# Plasmodium falciparum PF3D7_0914500 Uncharacterized protein [Q8I307]

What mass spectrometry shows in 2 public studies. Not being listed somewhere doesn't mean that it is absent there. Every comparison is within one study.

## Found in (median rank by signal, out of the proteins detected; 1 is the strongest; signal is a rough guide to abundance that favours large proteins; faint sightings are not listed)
- cultured cells: #2600 of 4200 (1 study)
- gametocytes: #2900 of 4300 (1 study)
- asexual blood stage (Plasmodium falciparum with Homo sapiens): #3800 of 5900 (1 study)

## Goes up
- Plasmodium falciparum gametocytes in cultured human red blood cells; GD1 knockout vs wild type, day 3: 1.6x (n=5)

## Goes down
- Plasmodium falciparum IGP2 gametocytes in cultured human red blood cells; DPL deletion vs wild type, day 12: 2.1x (n=4)